Title: Proteins crosslinked to full-length 45S pre-rRNA in human HCT116 cells, released by targeted RNase H digestion (TREX)

The 45S pre-rRNA is the single RNA Polymerase I transcript that is processed into 18S, 5.8S and 28S rRNA, with its spacer regions removed along the way. HCT116 colorectal cancer cells were UV-C irradiated to crosslink proteins to RNA, and the adducts were purified and annealed to antisense DNA oligonucleotides tiling the whole 45S sequence. RNase H cleaved the hybridised RNA and released the proteins bound to it. Controls were processed the same way without RNase H.

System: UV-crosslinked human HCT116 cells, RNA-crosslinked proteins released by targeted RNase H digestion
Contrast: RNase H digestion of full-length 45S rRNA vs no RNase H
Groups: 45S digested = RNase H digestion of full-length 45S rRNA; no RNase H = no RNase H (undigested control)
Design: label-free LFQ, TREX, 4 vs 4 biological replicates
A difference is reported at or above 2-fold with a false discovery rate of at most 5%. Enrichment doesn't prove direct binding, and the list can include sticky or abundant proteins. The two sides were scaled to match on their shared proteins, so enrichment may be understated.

Of 1090 proteins tested, 62 were enriched.

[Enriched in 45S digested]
RPL22: 21×; RPS24: 20×; RPS2: 17×; RPS19: 12×; RPL31: 11×; HABP4: 8.7×; RBM19: 8.6×; BTF3: 7.9×; SNW1: 7.5×; RPL34: 5.9×; SERBP1: 5×; RPL29: 4.9×; RBM34: 4.8×; UTP15: 4.8×; RPL23A: 4.6×; RPL24: 4.5×; RPL8: 4.3×; RNPS1: 4.2×; RPS18: 4.2×.
RPS11: 4×; WDR75: 3.9×; RPS5: 3.9×; GTF2F1: 3.9×; RPL18A: 3.9×; BYSL: 3.8×; PA2G4: 3.7×; DDX54: 3.6×; SRRM2: 3.5×; RPL14: 3.5×; NOLC1: 3.5×; RPS12: 3.4×; ZNF622: 3.4×; EIF2D: 3.3×; NSA2: 3.2×; GNL3L: 3×; CCDC124: 3×; RPL5: 2.9×; NSUN5: 2.9×.
EDF1: 2.9×; SRSF9: 2.9×; RPL27: 2.8×; NOC3L: 2.7×; CCDC137: 2.7×; EIF4H: 2.7×; SOD1: 2.6×; SRSF5: 2.5×; RPL26L1/RPL26: 2.5×; RRS1: 2.4×; EIF5A/EIF5AL1: 2.3×; HIRIP3: 2.3×; RPS3A: 2.3×; MRPS18A: 2.2×; ARL6IP4: 2.1×; SRSF6: 2.1×; RALY: 2.1×; UTP11: 2×; RPS26/RPS26P11: 2×.
BMS1: 2×.

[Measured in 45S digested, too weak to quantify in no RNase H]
RPL22L1: 4/4 replicates; RRP36: 4/4 replicates; EIF3J: 4/4 replicates; EBNA1BP2: 4/4 replicates.

Proteins from both ribosomal subunits are enriched, for example RPL22, RPS24, RPS2, RPS19 and RPL31, together with ribosome biogenesis factors such as UTP15, WDR75, RBM19, RBM34, bystin, RRP36 and EBNA1BP2. Several splicing-associated proteins also appear, including SNW1, SRRM2 and RNPS1.